# Complement component C9 (c9) in Salmo salar [A0A1S3LT49]

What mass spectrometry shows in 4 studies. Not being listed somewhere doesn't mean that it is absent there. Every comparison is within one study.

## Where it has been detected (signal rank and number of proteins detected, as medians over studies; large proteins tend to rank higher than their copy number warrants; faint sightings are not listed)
• blood serum — #31 of 440 (1 study)
• blood plasma — #38 of 370 (1 study)
• pituitary gland — #250 of 9400 (1 study)
• telencephalon — #890 of 9700 (1 study)
• skin mucus — #370 of 860 (1 study)
• medulla oblongata — #1300 of 9100 (1 study)
• cerebellum — #1500 of 9300 (1 study)
• optic tectum — #1600 of 9400 (1 study)